Title: RIC1 (Guanine nucleotide exchange factor subunit RIC1), Saccharomyces cerevisiae

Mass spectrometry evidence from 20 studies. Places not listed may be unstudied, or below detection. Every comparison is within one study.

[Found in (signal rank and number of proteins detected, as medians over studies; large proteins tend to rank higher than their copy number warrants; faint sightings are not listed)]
- cultured cells; no. 2100 of 3800 (17 studies, middle half 1500 to 2500)

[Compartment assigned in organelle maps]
- golgi apparatus; yeast cells
- Golgi apparatus; yeast cells

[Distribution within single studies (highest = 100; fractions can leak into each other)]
- fractions of cultured cells: 12,000 g pellet 100, 24,000 g pellet 89, 6,000 g pellet 25, 78,000 g pellet 9, down to cytosol 5

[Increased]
- tunicamycin (4 h) vs untreated, in wild-type Saccharomyces cerevisiae cells grown in SCD medium: 2.1-fold (n=4)

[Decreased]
- nitrogen limitation (C/N 50) vs carbon limitation, in Saccharomyces cerevisiae chemostat cultures at dilution rate 0.2 per hour: 1.4-fold (n=2)